**CEP55, Centrosomal protein of 55 kDa in Homo sapiens (entries 1 to 240 of 481)**

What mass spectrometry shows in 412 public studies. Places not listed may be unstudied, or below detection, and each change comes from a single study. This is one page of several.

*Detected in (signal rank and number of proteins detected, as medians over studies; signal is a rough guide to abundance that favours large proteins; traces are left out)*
LM2 cells; #860 of 7400 (1 study)
soleus muscle; #940 of 5800 (1 study)
renal proximal tubular epithelial cells (Homo sapiens with BK polyomavirus); #1100 of 7500 (1 study)
HaCaT cells (Homo sapiens with Human alphaherpesvirus 1); #1100 of 5800 (1 study)
renal proximal tubular epithelial cells; #1400 of 7500 (1 study)
SNU-423 cells; #1300 of 6600 (1 study)
T-ALL cells; #1400 of 7500 (1 study)
HK-2 cells (Homo sapiens with Severe acute respiratory syndrome coronavirus 2); #1100 of 4300 (1 study)
1BR3-hTERT cells; #1500 of 7400 (1 study)
CHME3 cells; #1200 of 3800 (1 study)
urothelial cells (Homo sapiens with BK polyomavirus); #1800 of 7500 (1 study)
LX-2 cells; #1800 of 7300 (2 studies, 1500 to 2100)
HMy2.C1R cells; #1900 of 7700 (1 study)
urothelial cells; #1900 of 7500 (1 study)
giant cell tumor of bone cells; #1800 of 7000 (1 study)
OVCAR-8 cells; #1700 of 6000 (3 studies, 55 to 4100)
1321N1 cells; #2300 of 11000 (1 study)
AC16 cells (Homo sapiens with Severe acute respiratory syndrome coronavirus 2); #1500 of 4400 (1 study)
ovarian clear cell carcinoma cells; #1800 of 6100 (1 study)
Panc 10.05 cells; #1700 of 5500 (1 study)
osteosarcoma cells; #2000 of 7100 (1 study)
HEK293 Flp-In cells; #2200 of 8400 (1 study)
testis; #1900 of 5700 (1 study)
COR-L24 cells; #2400 of 8500 (1 study)
cancer cell lines; #2300 of 7300 (1 study)
BT-549 cells; #2300 of 7200 (2 studies, 2100 to 2400)
KM12L4a cells; #2000 of 5600 (1 study)
A549 cells (Homo sapiens with Simian adenovirus Y25 with Severe acute respiratory syndrome coronavirus 2); #2100 of 6400 (1 study)
NCI-H1975 cells; #2400 of 7900 (1 study)
GP2d cells; #2200 of 6200 (1 study)
TEX cells; #2300 of 6800 (1 study)
Huh7 cells (Homo sapiens with MERS coronavirus); #2300 of 6900 (1 study)
RC-K8 cells; #2600 of 7800 (1 study)
Flp-In T-REx 293 cells; #2700 of 8300 (1 study)
MFM223 and MDA-MB-231 cells; #2400 of 6900 (1 study)
QBI-293 cells; #2500 of 7000 (1 study)
HCCLM3 cells; #2300 of 5800 (1 study)
HFFF-TERT fibroblasts (Homo sapiens with Vaccinia virus); #2500 of 6900 (2 studies, 2000 to 2900)
SaOS-2 cells; #2500 of 7000 (1 study)
HFFF-TERT fibroblasts; #2500 of 6900 (2 studies, 2100 to 2900)
AC16 cells; #2400 of 6500 (2 studies, 1700 to 3100)
BEAS-2B cells; #2200 of 5100 (2 studies, 1700 to 2600)
U251 cells; #2200 of 5400 (3 studies, 1700 to 3300)
Flp-In 293 cells; #2700 of 7700 (1 study)
TIG-3 cells; #2500 of 6700 (1 study)
fibroblasts (Homo sapiens with Murine respirovirus); #2600 of 7300 (1 study)
HMC3 cells; #2800 of 8100 (2 studies, 2200 to 3400)
luminal progenitor cells; #2400 of 5800 (1 study)
A549-hACE2 cells (Homo sapiens with Severe acute respiratory syndrome coronavirus 2); #2600 of 6700 (1 study)
SEM cells; #2900 of 8100 (1 study)
bone marrow mesenchymal stem cells; #2700 of 7100 (1 study)
KARPAS-45 cells; #1900 of 3400 (1 study)
hTERT RPE-1 cells; #2900 of 7800 (2 studies, 2100 to 3600)
KBM-7 cells; #2800 of 7500 (1 study)
T24 cells; #2900 of 7700 (2 studies, 830 to 4900)
A549-hACE2 cells; #2700 of 6700 (1 study)
SU-DIPGXIII cells; #1700 of 2600 (1 study)
glioblastoma cells; #2900 of 7200 (1 study)
Huh7 cells (Homo sapiens with SARS coronavirus); #2700 of 6500 (1 study)
Panc-1 cells; #2700 of 6600 (5 studies, 2200 to 3700)
HEK293A cells; #2200 of 4400 (1 study)
K029A cells; #2800 of 6600 (1 study)
HFFF2 cells (Homo sapiens with Human betaherpesvirus 5); #2800 of 6800 (1 study)
cultured breast cell line; #2900 of 6900 (1 study)
U1 cells (Homo sapiens with Human immunodeficiency virus 1); #2800 of 6400 (1 study)
Hep3B2.1-7 cells; #2800 of 6600 (1 study)
293T cells (Homo sapiens with Severe acute respiratory syndrome coronavirus 2); #3100 of 7600 (1 study)
osteoblasts; #3000 of 7100 (1 study)
HaCaT cells; #3200 of 8400 (3 studies, 800 to 5600)
foreskin fibroblasts; #3000 of 7200 (1 study)
293T cells; #3100 of 7600 (1 study)
MIA PaCa-2 cells; #2800 of 6100 (6 studies, 1500 to 3500)
MDA-MB-231 cells; #2600 of 5300 (24 studies, middle half 1900 to 2700)
22Rv1 cells; #2800 of 6100 (2 studies, 2100 to 3400)
PEER cells; #2100 of 3400 (1 study)
OV81.2 cells; #3000 of 7200 (1 study)
embryoid bodies; #3000 of 7200 (1 study)
HT-29 cells; #3300 of 8300 (4 studies, 2000 to 5800)
U937 cells; #2800 of 6100 (4 studies, 1900 to 3400)
OCI-Ly1 cells; #3200 of 7900 (1 study)
Huh7 cells (Homo sapiens with Severe acute respiratory syndrome coronavirus 2); #3200 of 7600 (1 study)
A549 cells (Homo sapiens with Severe acute respiratory syndrome coronavirus 2); #2500 of 4500 (3 studies, 1700 to 2800)
RCC4 cells; #2900 of 6300 (1 study)
LS1034 cells; #3300 of 7900 (1 study)
MDA-MB-468 cells; #3900 of 11000 (1 study)
KM12 cells; #2800 of 5500 (2 studies, 2300 to 3300)
HAP1 cells; #3200 of 7100 (10 studies, middle half 2600 to 3700)
SW480 cells; #3400 of 8200 (4 studies, 2500 to 3700)
ML-2 cells; #2900 of 5800 (1 study)
A549 cells; #3200 of 7100 (16 studies, middle half 2600 to 4300)
NCI-H929 cells; #3500 of 8500 (1 study)
MOLT-16 cells; #2200 of 3400 (1 study)
GSC456 glioblastoma stem cells; #3200 of 7000 (1 study)
A375R cells; #2900 of 5600 (1 study)
A375 cells; #3100 of 6400 (8 studies, middle half 2700 to 3500)
Jurkat cells; #3300 of 7100 (10 studies, middle half 2900 to 3600)
MCF7 and T47D cells; #3400 of 7400 (1 study)
Ishikawa cells; #3200 of 6800 (1 study)
UM-UC-3 cells; #2800 of 5200 (1 study)
T47D cells; #3100 of 6400 (2 studies, 2500 to 3800)
MOLT-4 cells; #2900 of 5600 (2 studies, 2500 to 3400)
A549-ACE2 cells; #3000 of 5700 (3 studies, 2100 to 3500)
SW620 cells; #3400 of 7200 (2 studies, 2800 to 3900)
MD55A3 cells; #3500 of 7700 (1 study)
SK-N-BE(2) cells (Homo sapiens with Human alphaherpesvirus 3); #3000 of 5600 (1 study)
NBL-S cells; #2500 of 3900 (1 study)
ES-2 cells; #2700 of 4800 (1 study)
HSB-2 cells; #2300 of 3300 (1 study)
SNU-387 cells; #3200 of 6300 (2 studies, 3000 to 3300)
HFFF-TERT fibroblasts (Homo sapiens with human cytomegalovirus); #3400 of 7300 (1 study)
HSMM-C3 cells; #2600 of 4100 (1 study)
HUVEC-CS cells; #3100 of 5900 (1 study)
KMS-34 cells; #2700 of 4700 (1 study)
Huh7 cells; #3600 of 7900 (6 studies, 2500 to 5500)
A549-ACE2 cells (Homo sapiens with Severe acute respiratory syndrome coronavirus 2); #3100 of 5700 (3 studies, 2700 to 3500)
Hs 578T cells; #3000 of 5600 (2 studies, 2800 to 3200)
A431 cells; #3700 of 8000 (2 studies, 3000 to 4300)
SUM159PT cells; #3300 of 6400 (3 studies, 1600 to 3900)
OECM-1 cells; #3400 of 6700 (1 study)
OVSAHO cells; #2900 of 5000 (1 study)
BLM cells; #3600 of 7700 (1 study)
RPE-1 cells; #2800 of 4600 (1 study)
fibroblasts; #3600 of 7500 (2 studies, 2800 to 4400)
CCRF-CEM cells; #2500 of 3600 (1 study)
NCI-H660 cells; #4100 of 9500 (1 study)
GAMG cells; #3600 of 7400 (1 study)
HEK293T cells; #3400 of 6400 (22 studies, middle half 2600 to 4000)
HT-1080 cells; #3900 of 8500 (2 studies, 2800 to 5000)
HLE-B3 cells; #2900 of 4600 (1 study)
U2OS cells; #3700 of 7400 (9 studies, middle half 2900 to 3900)
A-498 cells; #3700 of 7400 (1 study)
HEK293 cells; #3600 of 7200 (23 studies, middle half 2900 to 4200)
HCT116 cells; #3500 of 6700 (14 studies, middle half 3400 to 3600)
pericytes (Homo sapiens with Human immunodeficiency virus 1 with Severe acute respiratory syndrome coronavirus 2); #3500 of 6500 (1 study)
CD4+ CAR-T cells; #3100 of 5100 (1 study)
glioma stem cells; #4000 of 8500 (2 studies, 3300 to 4600)
Ramos cells; #3500 of 6700 (2 studies, 2900 to 4200)
MEL202 R625G-DEG cells; #3900 of 7900 (1 study)
SNU-C5 cells (Homo sapiens with Escherichia coli); #4200 of 9100 (1 study)
CD8+ CAR-T cells; #3500 of 6400 (1 study)
gastric cancer cell lines; #3800 of 7500 (1 study)
trophectoderm-like cells; #4100 of 8600 (1 study)
MelJuSo cells; #3600 of 6700 (1 study)
AsPC-1 cells; #3600 of 6700 (1 study)
keratinocytes; #2800 of 4200 (1 study)
THP-1 cells; #3500 of 6200 (3 studies, 3200 to 4000)
SNU-C5 cells; #3900 of 8000 (1 study)
lymphoma cell lines; #4200 of 9100 (1 study)
embryonic stem cells; #4300 of 9300 (2 studies, 4100 to 4500)
HL-60 cells; #3400 of 5900 (1 study)
bladder cancer cell lines; #3100 of 4900 (1 study)
CD4+ T cells; #3900 of 7700 (2 studies, 3700 to 4200)
SK-MEL-239 cells; #3100 of 4700 (1 study)
RKO cells; #3700 of 7000 (3 studies, 3200 to 4300)
cultured cancer cells; #4100 of 8300 (1 study)
pericytes (Homo sapiens with Severe acute respiratory syndrome coronavirus 2); #3600 of 6500 (1 study)
Caco-2 cells (Homo sapiens with Severe acute respiratory syndrome coronavirus 2); #3900 of 7400 (1 study)
T-REx-293 cells; #3800 of 7100 (2 studies, 3400 to 4300)
SK-MEL-147 cells; #4000 of 8000 (1 study)
LS180 cells; #4700 of 11000 (1 study)
Mast97 cells; #4300 of 8700 (1 study)
JJN-3 cells; #4200 of 8400 (1 study)
Caco-2 cells; #4000 of 7400 (1 study)
H1299 cells; #4000 of 7500 (2 studies, 3400 to 4700)
RS4;11 cells; #3500 of 5800 (1 study)
A549 cells (Homo sapiens with Influenza A virus); #4300 of 8600 (1 study)
SK-MEL-2 cells; #4200 of 8000 (1 study)
MM.1S cells; #4000 of 7600 (2 studies, 3400 to 4700)
MCF-7 cells; #4100 of 7800 (11 studies, middle half 3600 to 4700)
MEG-01 cells; #4000 of 7400 (1 study)
T cells; #3400 of 5400 (1 study)
OE33 cells; #3400 of 5500 (1 study)
LPS141 cells; #4300 of 8200 (1 study)
BT-20 cells; #4200 of 8100 (1 study)
OV231 cells; #4000 of 7200 (1 study)
Mono-Mac-6 cells; #3700 of 6000 (1 study)
OCI-AML3 cells; #3700 of 6000 (1 study)
SK-MEL-28 cells; #5000 of 11000 (1 study)
NALM-6 cells; #4300 of 8100 (1 study)
NB4 cells; #3700 of 6000 (1 study)
SK-N-BE(2) cells; #3900 of 6600 (2 studies, 3100 to 4600)
MM6 cells; #3700 of 5900 (1 study)
PEO1 cells; #3800 of 6300 (1 study)
OCI-AML5 cells; #3700 of 5900 (1 study)
A549-ACE2 cells (Homo sapiens with Severe acute respiratory syndrome-related coronavirus); #3600 of 5700 (1 study)
SIG-M5 cells; #3700 of 5800 (1 study)
SW1990 cells; #4000 of 7000 (1 study)
breast; #3700 of 5900 (1 study)
Calu-3 cells (Homo sapiens with Severe acute respiratory syndrome coronavirus 2); #4200 of 7400 (2 studies, 3900 to 4500)
Ewing sarcoma xenograft tumors (Homo sapiens with Mus musculus); #3600 of 5600 (1 study)
OPM-2 cells; #4400 of 8100 (1 study)
DU145 cells; #3900 of 6200 (2 studies)
PC-3 cells; #4300 of 7500 (3 studies, 3400 to 4800)
DLD-1 cells; #4700 of 8900 (3 studies, 1700 to 5800)
induced pluripotent stem cells; #4400 of 8000 (5 studies, 2800 to 5800)
MAST109 cells; #4600 of 8700 (1 study)
EOL-1 cells; #3800 of 5900 (1 study)
Ewing sarcoma cells; #4300 of 7300 (1 study)
PL-21 cells; #3800 of 5700 (1 study)
SH-SY5Y cells; #4700 of 8700 (7 studies, 3300 to 5800)
Calu-3 cells; #4300 of 7400 (1 study)
DAOY cells; #4300 of 7000 (1 study)
ARPE-19 cells; #4700 of 8300 (1 study)
OCI-AML2 cells; #4000 of 6100 (1 study)
ovarian tumor; #4800 of 8900 (1 study)
KCNR cells; #4800 of 8700 (1 study)
PSN1 cells; #4900 of 8900 (1 study)
BJ-5ta cells; #4200 of 6400 (1 study)
MV4-11 cells; #4600 of 7700 (2 studies, 3800 to 5400)
pancreatic cancer cells; #4400 of 7000 (2 studies, 3900 to 4900)
NB1 cells; #4800 of 8300 (2 studies, 4100 to 5400)
pericytes; #4200 of 6500 (1 study)
KG-1a cells; #4100 of 6000 (1 study)
LNCaP cells; #4900 of 8800 (1 study)
K562 cells; #4800 of 8100 (5 studies, 2600 to 5500)
NCI-H2030 cells; #4200 of 6200 (1 study)
U-87 MG cells; #4700 of 7900 (2 studies)
Kasumi-1 cells; #4100 of 5900 (1 study)
iPSC-derived cardiomyocytes; #5000 of 8600 (2 studies, 3300 to 6600)
EBC-1 cells; #4500 of 7100 (1 study)
KM12SM cells; #4400 of 6700 (1 study)
HPAC cells; #4200 of 6100 (1 study)
D283 Med cells; #5400 of 9600 (1 study)
HFFF-TERT fibroblasts (Homo sapiens with Human betaherpesvirus 5); #4600 of 7000 (2 studies, 4300 to 4900)
OVCAR-3 cells; #5100 of 8700 (2 studies, 4600 to 5700)
cholangiocytes; #4800 of 7500 (1 study)
iPSC-derived astrocytes (Homo sapiens with JC polyomavirus); #4900 of 7600 (1 study)
MCF10A cells; #4800 of 7400 (3 studies, 4400 to 6400)
brain endothelial cells; #5200 of 8500 (1 study)
liver sinusoidal endothelial cells; #4800 of 6800 (1 study)
BE(2)-C cells; #5100 of 7400 (1 study)
mesenchymal stem cells; #5100 of 7500 (1 study)
aortic endothelial cells; #5500 of 8600 (1 study)
HUVEC; #5100 of 7500 (2 studies, 4400 to 5900)
SW1463 cells; #5700 of 8600 (1 study)
SU.86.86 cells; #5500 of 7900 (1 study)
blood outgrowth endothelial cells; #5700 of 8300 (1 study)
TT cells; #5700 of 8100 (1 study)
KYSE-270 cells; #5800 of 8300 (1 study)
prostate cancer cells; #6200 of 9600 (1 study)